**Mouse liver phospholipids and free fatty acids 24 hours after a single 5% carbon tetrachloride injection**

This is an acute liver injury model. Male mice were injected intraperitoneally with olive oil over four weeks and then received 5% carbon tetrachloride (CCl4) in olive oil as their final injection, while controls received vehicle only. CCl4 is converted by cytochrome P450 2E1 into radicals that peroxidise membrane lipids and cause hepatocyte necrosis. Livers were collected 24 hours after dosing for negative-mode targeted lipidomics.

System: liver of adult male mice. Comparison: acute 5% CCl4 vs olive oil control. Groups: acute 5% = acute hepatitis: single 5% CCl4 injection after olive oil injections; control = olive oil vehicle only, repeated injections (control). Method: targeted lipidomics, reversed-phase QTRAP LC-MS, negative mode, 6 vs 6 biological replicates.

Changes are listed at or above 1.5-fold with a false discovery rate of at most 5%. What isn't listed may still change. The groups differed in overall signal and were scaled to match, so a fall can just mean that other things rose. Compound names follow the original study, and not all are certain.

Of 406 compounds compared, 56 were higher and 37 lower in “acute 5%” than in “control”.

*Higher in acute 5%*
- FA 20:3; 5x, 6/6 agree, q=0.002
- PI 18:0_18:1; 3.6x, 6/6 agree, q=0.002
- PI 18:0_16:1; 3.5x, 6/6 agree, q=0.0008
- PC 18:0/20:5; 3.2x, 6/6 agree, q=5e-09
- LPI 18:2; 2.7x, 6/6 agree, q=0.007
- PC 16:0/20:5; 2.6x, 6/6 agree, q=5e-07
- LPI 20:3; 2.6x, 6/6 agree, q=0.007
- PE P-18:1/16:1; 2.5x, 5/5 agree, q=0.005
- PG 18:0_20:0; 2.4x, 6/6 agree, q=0.0006
- FA 16:2; 2.3x, 6/6 agree, q=0.0001
- PI 18:0_20:5; 2.3x, 6/6 agree, q=4e-05
- LPC 20:1; 2.3x, 6/6 agree, q=0.002
- PE O-16:0/20:2; 2.3x, 6/6 agree, q=0.0002
- LPE 20:0; 2.1x, 6/6 agree, q=0.005
- FA 20:1; 2.1x, 6/6 agree, q=0.001
- LPE 20:1; 2.1x, 6/6 agree, q=0.003
- PE O-18:0/16:0; 2.1x, 6/6 agree, q=0.002
- PC 18:1_20:5; 2x, 6/6 agree, q=0.0002
- PE P-18:1/20:2; 2x, 6/6 agree, q=0.03
- FA 20:2; 1.9x, 6/6 agree, q=0.0009
- PI 18:1_18:1; 1.9x, 6/6 agree, q=0.003
- FA 20:5; 1.9x, 6/6 agree, q=4e-05
- PE 16:0/16:0; 1.9x, 6/6 agree, q=0.001
- PE P-18:0/18:1; 1.9x, 6/6 agree, q=0.0002
- LPC 18:0; 1.9x, 6/6 agree, q=0.002
- LPC 20:0; 1.9x, 6/6 agree, q=0.01
- PA 20:0/18:1; 1.9x, 6/6 agree, q=0.0004
- PS 16:0_18:1; 1.9x, 6/6 agree, q=0.006
- LPC 20:5; 1.9x, 6/6 agree, q=0.0008
- LPG 18:2; 1.9x, 6/6 agree, q=0.002
- PE P-18:0/16:0; 1.8x, 6/6 agree, q=0.0002
- PE O-16:0/18:1; 1.8x, 6/6 agree, q=0.0001
- PC 18:1/20:2; 1.8x, 6/6 agree, q=0.002
- PG 18:2_20:2; 1.8x, 6/6 agree, q=0.01
- PI 18:0/20:2; 1.8x, 5/6 agree, q=0.03
- PE P-16:0/16:1; 1.7x, 6/6 agree, q=0.001
- PE P-18:2/18:2; 1.7x, 6/6 agree, q=0.003
- PC 14:0/22:4; 1.7x, 6/6 agree, q=0.0009
- PE P-16:0/18:2; 1.7x, 6/6 agree, q=0.001
- PE P-16:1/18:1; 1.7x, 6/6 agree, q=0.02
- PC 18:0/20:2; 1.7x, 6/6 agree, q=0.01
- PC 18:0/22:5; 1.7x, 6/6 agree, q=5e-05
- PE P-18:2/20:4; 1.6x, 6/6 agree, q=0.003
- FA 20:4; 1.6x, 6/6 agree, q=0.0002
- PE P-18:0/16:1; 1.6x, 6/6 agree, q=0.006
- PE P-18:1/18:1; 1.6x, 6/6 agree, q=0.002
- PE 18:1/18:1; 1.6x, 6/6 agree, q=0.01
- FA 22:6; 1.6x, 6/6 agree, q=0.0007
- FA 16:1; 1.6x, 6/6 agree, q=0.02
- PE P-16:0/18:1; 1.6x, 6/6 agree, q=0.0002
- PC 14:0/20:4; 1.5x, 6/6 agree, q=0.01
- PC 18:1_22:4; 1.5x, 6/6 agree, q=0.03
- PA 20:0/18:2; 1.5x, 6/6 agree, q=0.0003
- FA 14:0; 1.5x, 5/6 agree, q=0.02
- PA 14:0/18:1; 1.5x, 5/6 agree, q=0.02
- PE 18:0/20:2; 1.5x, 6/6 agree, q=0.02

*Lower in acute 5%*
- PS 16:0_20:4; 3.4x, 6/6 agree, q=3e-05
- PS 18:0_20:4; 2.4x, 6/6 agree, q=0.0004
- LPC 20:4; 2.2x, 6/6 agree, q=9e-06
- PG 16:0_20:1; 2.1x, 6/6 agree, q=0.003
- PS 16:0_22:6; 2.1x, 6/6 agree, q=0.001
- PS 14:0_18:2; 2x, 6/6 agree, q=0.0003
- PC 18:2_20:4; 2x, 6/6 agree, q=9e-06
- PS 18:2_16:1; 2x, 6/6 agree, q=0.0004
- LPE 20:4; 1.9x, 6/6 agree, q=1e-05
- PE 16:0/18:3; 1.9x, 6/6 agree, q=4e-05
- PI 16:0_22:5; 1.9x, 6/6 agree, q=0.001
- PI 16:0_20:4; 1.9x, 6/6 agree, q=1e-05
- PI 16:0_18:2; 1.9x, 6/6 agree, q=0.008
- LPC 18:2; 1.9x, 6/6 agree, q=4e-05
- PS 14:0_20:4; 1.9x, 6/6 agree, q=0.0008
- PE O-16:0/18:2; 1.9x, 6/6 agree, q=0.001
- PE 18:2/20:4; 1.8x, 6/6 agree, q=2e-05
- PI 20:0_20:4; 1.8x, 6/6 agree, q=0.002
- PE O-18:0/18:2; 1.8x, 6/6 agree, q=0.0002
- LPS 18:2; 1.8x, 6/6 agree, q=0.0008
- PE O-18:0/20:4; 1.8x, 6/6 agree, q=0.0001
- LPC 18:3; 1.7x, 6/6 agree, q=0.0003
- PG 14:0_20:5; 1.7x, 6/6 agree, q=0.0004
- PE O-18:0/20:3; 1.7x, 6/6 agree, q=0.006
- PI 16:0_22:6; 1.7x, 6/6 agree, q=0.002
- LPE 18:2; 1.7x, 6/6 agree, q=0.0003
- LPE 18:3; 1.7x, 6/6 agree, q=0.002
- PE 18:2/18:3; 1.7x, 6/6 agree, q=0.0008
- PE 18:1/20:4; 1.6x, 6/6 agree, q=0.0004
- PI 14:0_20:4; 1.6x, 6/6 agree, q=0.005
- PG 14:0_22:5; 1.6x, 6/6 agree, q=0.02
- PG 14:0_18:2; 1.6x, 6/6 agree, q=0.0003
- LPE 20:5; 1.6x, 6/6 agree, q=0.006
- PI 14:0_18:2; 1.6x, 6/6 agree, q=0.03
- PE 18:0/18:3; 1.5x, 6/6 agree, q=0.001
- PG 14:0_20:4; 1.5x, 6/6 agree, q=0.0004
- PE 16:0/20:4; 1.5x, 6/6 agree, q=0.0003

Free fatty acids, notably 20:3, rise together with phosphatidylinositols carrying 18:1 or 16:1 chains. Arachidonate-containing phosphatidylserines, phosphatidylinositols and lysophospholipids decrease, with PS 16:0_20:4 falling the most.